Protein content of whole untreated zebrafish embryos at 96 hours post-fertilization [1-232 of 7656]

Wild-type AB zebrafish embryos were raised without treatment from 3 to 96 hours post-fertilization as controls in a study of an extract of Chios mastic gum, a resin from Pistacia lentiscus. Whole embryos were pooled, homogenized and lysed, and their proteins were measured by label-free data-independent acquisition mass spectrometry. At this stage the larvae have hatched but still carry a yolk sac, so maternally deposited yolk proteins coexist with the proteins of newly formed tissues.

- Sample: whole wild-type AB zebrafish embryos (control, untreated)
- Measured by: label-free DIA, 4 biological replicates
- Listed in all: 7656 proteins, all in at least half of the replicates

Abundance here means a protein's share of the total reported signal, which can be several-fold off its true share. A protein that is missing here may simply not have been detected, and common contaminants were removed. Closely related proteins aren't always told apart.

Symbol,Protein,Abundance (%)
h2ax,Histone H2AX,9.6
vg1,Vitellogenin 1,5
vtg5,Vitellogenin 5 precursor,3.4
actbb/actba,"Actin, cytoplasmic 2",3
si:dkey-4c23.2,Vitellogenin 2,2.9
acta1,Actin alpha cardiac muscle 1a,2.7
LOC110438452,Vitellogenin-like,2.4
krt8,"Keratin, type II cytoskeletal 8",2
wu:fa03a08,Type I cytokeratin,1.9
cb20,"Myosin, heavy polypeptide 1.2, skeletal muscle",1.4
h3f3a,Histone H3.3,1.3
ns:zf-e68,"Myosin heavy chain, fast skeletal muscle",1.1
vtg6,Vitellogenin 6 precursor,1.1
eef1a,Elongation factor 1-alpha,1
cb1001,"Vitellogenin 3, phosvitinless",0.96
LOC110439971,Histone H2B 1/2-like,0.92
vtg4,Vitellogenin 4 precursor,0.87
tpma,Tropomyosin alpha-1 chain,0.83
CK-M,creatine kinase,0.8
si:dkey-108k21.21,Histone H1-like,0.79
si:dkeyp-38h2.3,Histone H4,0.76
zgc:112234/hist2h2l,Histone H2B 1/2,0.71
cyt1l,"Type I cytokeratin, enveloping layer,-like",0.61
zgc:64204,creatine kinase,0.58
LOC100537594,"Myosin heavy chain, fast skeletal muscle",0.54
wu:fd14a01,"Myosin heavy chain, fast skeletal muscle",0.53
wu:fb62f05,Vitellogenin 7 precursor,0.5
crygem2-7,"Crystallin, gamma M2d10",0.49
LOC110439971,Histone H2B 1/2-like,0.45
zgc:56659,60S ribosomal protein L4,0.45
gfap,Glial fibrillary acidic protein,0.43
fa92e08,40S ribosomal protein S14,0.35
OTTDARP00000001846,Embryonic alpha globin e1,0.32
rpl13,Large ribosomal subunit protein eL13,0.3
hm:zeh0036,Fructose-bisphosphate aldolase,0.3
zgc:153411,Zgc:153411,0.28
rpsa,Small ribosomal subunit protein uS2,0.28
tnni2a.4,"Troponin I, skeletal, fast 2a.4 isoform X1",0.28
zgc:92706,Beta-crystallin B1,0.27
cb279,Calcium-transporting ATPase,0.27
sb:cb38,"Myosin, heavy polypeptide 2, fast muscle specific isoform X1",0.27
b44,Tnnt3b protein,0.25
bhmt,Betaine--homocysteine S-methyltransferase 1,0.25
h2az2a,Histone H2A.V,0.24
rps4x,Small ribosomal subunit protein eS4,0.23
zgc:136952,60S ribosomal protein L32,0.23
ak1,Adenylate kinase isoenzyme 1,0.23
hspa8,Heat shock cognate 71 kDa protein,0.22
mylpfa/mylpfb,"Myosin regulatory light chain 2, skeletal muscle isoform A",0.22
wu:fa92e06,40S ribosomal protein S6,0.22
fb14f11,Small ribosomal subunit protein uS15,0.22
SLC25A5,ADP/ATP translocase,0.21
krt18,"Keratin, type I cytoskeletal 18",0.21
rps18,Small ribosomal subunit protein uS13,0.21
fb57a06,Hbae3 protein,0.2
fd02b12,Tubulin beta chain,0.2
wu:fa91f08,Ubiquitin-ribosomal protein eL40 fusion protein,0.2
gapdh,Glyceraldehyde-3-phosphate dehydrogenase,0.2
eef1g,Elongation factor 1-gamma,0.18
wu:fa93g12,Large ribosomal subunit protein uL15,0.18
cirbpb,Cold-inducible RNA-binding protein isoform 1,0.18
wu:fj10g10,Cold inducible RNA binding protein,0.18
ndpkz2,Nucleoside diphosphate kinase,0.18
rps28,Small ribosomal subunit protein eS28,0.17
crybb1l2,"Crystallin, beta B1,-like 2",0.17
atp5a1,ATP synthase subunit alpha,0.17
Tubb5,Tubulin beta chain,0.17
hmgb2,High mobility group box 2b,0.17
si:dkey-261m9.12,Histone H1-like,0.16
zgc:86725,Actin alpha cardiac muscle 1a,0.16
eef2b,Elongation factor 2b,0.16
ybx1,Y-box-binding protein 1,0.16
si:ch73-368j24.11,Histone H1-like,0.16
actr3,ARP3 actin-related protein 3-like protein,0.16
zgc:92872,60S ribosomal protein L18,0.15
rpl23,Large ribosomal subunit protein uL14,0.15
rpl35,Large ribosomal subunit protein uL29,0.15
zgc:109832,Fast skeletal muscle myosin light polypeptide 3,0.14
crygnb,Gamma-crystallin N-B,0.14
zgc:73211,Small ribosomal subunit protein eS19,0.14
atp6v0e1,60S ribosomal protein L26,0.14
myha,"Myosin heavy chain, fast skeletal muscle",0.14
rps8,Small ribosomal subunit protein eS8,0.14
rpl27,Large ribosomal subunit protein eL27,0.14
si:ch1073-153i20.4,Histone H1-like,0.14
khdrbs1,"KH domain containing, RNA binding, signal transduction associated 1",0.13
atp5b,ATP synthase subunit beta,0.13
rpl18a,Large ribosomal subunit protein eL20,0.13
myl1,"Myosin, light chain 1, alkali; skeletal, fast",0.13
rpl34,Large ribosomal subunit protein eL34,0.12
hnrpab,Heterogeneous nuclear ribonucleoprotein A/B,0.12
wu:fa28b10,Fructose-bisphosphate aldolase,0.12
im:6906552,40S ribosomal protein S16,0.12
rps23,Small ribosomal subunit protein uS12,0.12
zgc:123215,High mobility group protein B2,0.12
alpha2(I),Collagen alpha-2(I) chain precursor,0.12
chi,Chihuahua,0.12
wu:fa95b03,60S ribosomal protein L7a,0.12
LOC569982,Histone H1-like,0.12
rps3a,Small ribosomal subunit protein eS1,0.12
bb02h10,60S ribosomal protein L7,0.11
rpl8,Large ribosomal subunit protein uL2,0.11
hsp90a.2,"Heat shock protein 90, alpha (cytosolic), class A member 1, tandem duplicate 2",0.11
rpl36,Large ribosomal subunit protein eL36,0.11
wu:fb13d09,DNA-(apurinic or apyrimidinic site) lyase,0.11
fj02g05,Ribosomal protein L5,0.11
hbbe1.3,Embryonic 1 beta-globin,0.1
rps25,Small ribosomal subunit protein eS25,0.1
wu:fb13h07,60S ribosomal protein L21,0.1
rbm4.3,Uncharacterized protein LOC406277 isoform X1,0.1
apobb.1,"Apolipoprotein Bb, tandem duplicate 1 isoform X1",0.1
pkmb,Pyruvate kinase,0.1
zgc:85677,High mobility group AT-hook 1a,0.1
fa91a03,Profilin,0.1
rpl28l,Large ribosomal subunit protein eL28,0.1
zgc:92859,Large ribosomal subunit protein eL33,0.099
fb18g10,Slow myosin heavy chain 1,0.098
zgc:65996,Large ribosomal subunit protein uL22,0.098
igf2bp1,Insulin-like growth factor 2 mRNA-binding protein 1,0.098
pdia3,Protein disulfide-isomerase,0.097
zgc:77606,78 kDa glucose-regulated protein,0.097
zgc:73373,peptidylprolyl isomerase,0.096
aldob,Fructose-bisphosphate aldolase B,0.096
cb1029,Pyruvate kinase,0.096
fc15d06,Lamin-B2,0.095
actc2,"Actin alpha 2, smooth muscle",0.095
cb36,Myosin-binding protein Hb,0.095
zgc:64133,Malate dehydrogenase,0.093
fa93d05,Large ribosomal subunit protein eL30,0.092
fau,FAU ubiquitin-like and ribosomal protein S30 fusion b,0.091
gstp1,Glutathione S-transferase,0.089
nme2b.1,Nucleoside diphosphate kinase,0.089
lman1,Protein ERGIC-53,0.088
tpi1b,Triosephosphate isomerase B,0.088
zgc:92114,Ribosomal protein L15,0.088
zgc:113935,Small ribosomal subunit protein uS14,0.087
wu:fb17a03,High mobility group box 3a,0.087
cb58,Peroxiredoxin-2,0.087
tubb2b,Tubulin beta chain,0.085
rplp0,Large ribosomal subunit protein uL10,0.084
fc94f01,Small ribosomal subunit protein uS5,0.083
FABP7,Brain-type fatty acid-binding protein,0.08
chunp6933,40S ribosomal protein S5 isoform X1,0.08
zgc:109979,Beta A4-crystallin,0.079
tpt1,Translationally-controlled tumor protein homolog,0.078
tubb2c,Tubulin beta chain,0.078
atp5o,"ATP synthase subunit O, mitochondrial",0.078
si:ch73-36p18.1,Histone H1-like,0.078
zgc:113984,Histone H3.2,0.077
tnnt3a,"Troponin T type 3a (Skeletal, fast) isoform X1",0.075
hnrpa0l,"Heterogeneous nuclear ribonucleoprotein A0,-like",0.075
cb285,Serotransferrin,0.074
mylpfb,"Myosin regulatory light chain 2, skeletal muscle isoform B",0.073
cb719,glutamate dehydrogenase,0.073
fc64g03,ribose-phosphate diphosphokinase,0.073
vcp,Transitional endoplasmic reticulum ATPase,0.072
crybb1l1,Beta-crystallin B1,0.072
ldhbb/ldhba,L-lactate dehydrogenase B-B chain,0.071
wu:fa93f04,40S ribosomal protein S15,0.071
zgc:55485,Isocitrate dehydrogenase,0.071
ENO1,phosphopyruvate hydratase,0.071
crygM2a,"Crystallin, gamma M2d11",0.07
col2a1,Collagen alpha-1(II) chain precursor,0.069
AHCY,Adenosylhomocysteinase,0.069
hnrpa0,Heterogeneous nuclear ribonucleoprotein A0,0.069
hmgn1b,Non-histone chromosomal protein HMG-17,0.068
hsp1,Heat shock protein beta-1,0.068
hsp90ab1,Heat shock protein HSP 90-beta,0.068
nucks1,Nuclear casein kinase and cyclin-dependent kinase substrate 1,0.068
rps21,Small ribosomal subunit protein eS21,0.067
wu:fc27c10,"Stress-70 protein, mitochondrial",0.067
actc,"Actin, alpha 1b, skeletal muscle",0.067
LOC100329813,Slow myosin heavy chain 1,0.067
wu:fa93h05,Large ribosomal subunit protein eL6,0.067
zgc:63663,Heat shock cognate 70,0.066
myhb,"Myosin heavy chain, fast skeletal muscle",0.066
ywhaba,14-3-3 protein beta/alpha-A,0.065
rpl10,Large ribosomal subunit protein uL16,0.065
si:ch211-212n6.12,"Crystallin, gamma M2d10",0.064
cryba1l,"Crystallin, beta A1, like",0.064
wu:fa91c09,Small ribosomal subunit protein uS17,0.064
CFL2,Cofilin-1,0.064
zgc:77758,Small ribosomal subunit protein uS10,0.063
rps15a,Small ribosomal subunit protein uS8,0.063
cb290,Desmin a,0.062
rps7,Small ribosomal subunit protein eS7,0.061
cb863,"60 kDa heat shock protein, mitochondrial",0.06
neb,Nebulin isoform X1,0.06
apoba,Apolipoprotein B-100,0.06
GP96,Chaperone protein GP96,0.059
aldh9a1a,4-trimethylaminobutyraldehyde dehydrogenase A,0.059
hp1bp3,Heterochromatin protein 1-binding protein 3 isoform X1,0.059
wu:fa01a08,Vdac2 protein,0.058
SET,Myeloid leukemia-associated SET translocation protein,0.057
wu:fe06b12,Calnexin,0.056
PPIA-2,Peptidyl-prolyl cis-trans isomerase,0.056
si:dkey-183i3.5,Thread biopolymer filament subunit alpha,0.055
ppial,Peptidyl-prolyl cis-trans isomerase,0.055
gnb2l1,Small ribosomal subunit protein RACK1,0.055
mdh1aa,Malate dehydrogenase,0.055
hm:zeh0819,Small ribosomal subunit protein uS4,0.055
si:ch211-288g17.3,Chromosomal protein D1,0.054
TKT,Tkt protein,0.054
hm:zehp0384,Large ribosomal subunit protein uL13,0.053
ran,GTP-binding nuclear protein Ran,0.053
gyg1,Glycogenin 1,0.053
zgc:136896,Large ribosomal subunit protein eL31,0.052
si:dkey-241l7.2,Si:dkey-241l7.2,0.051
wu:fb58a11,Bifunctional purine biosynthesis protein ATIC,0.051
zgc:112359,Neurofilament medium chain a,0.051
si:ch211-154a22.8,Si:ch211-154a22.8 protein,0.051
wu:fj63b09,Aspartate aminotransferase,0.051
wu:fb66d03,Apolipoprotein A-I precursor,0.05
crygm2d12,"Crystallin, gamma M2d12",0.05
tpra,Nucleoprotein TPR,0.049
ADH3,S-(hydroxymethyl)glutathione dehydrogenase,0.049
si:dkey-1f1.2,Large ribosomal subunit protein eL38,0.049
wu:fa18f12,40S ribosomal protein S27,0.049
matn1,Cartilage matrix protein precursor,0.049
zgc:110350,60S ribosomal protein L3,0.048
fc58a11,T-complex protein 1 subunit beta,0.047
zgc:85935,Splicing factor proline/glutamine rich (Polypyrimidine tract binding protein associated),0.047
ldhba,L-lactate dehydrogenase B-A chain,0.047
eif4a3,Eukaryotic initiation factor 4A-III,0.047
cb944,Tubulin alpha chain,0.046
ttn.2,Titin,0.046
atp1a1,Sodium/potassium-transporting ATPase subunit alpha,0.045
rpl24,Large ribosomal subunit protein eL24,0.045
rbm4l,RNA binding motif protein 4 like,0.045
wu:fa91f03,40S ribosomal protein S26,0.045
anp32a,Acidic leucine-rich nuclear phosphoprotein 32 family member A,0.044
trim55,Tripartite motif-containing 55a,0.044

Vitellogenins, the maternal yolk precursors, rank near the top alongside histones and cytoplasmic actin, as expected for a larva still living off its yolk. Fast skeletal muscle proteins (myosin heavy chains, troponins, tropomyosin, creatine kinase), epidermal keratins, lens crystallins and embryonic globin reflect the whole animal being sampled, not a single tissue.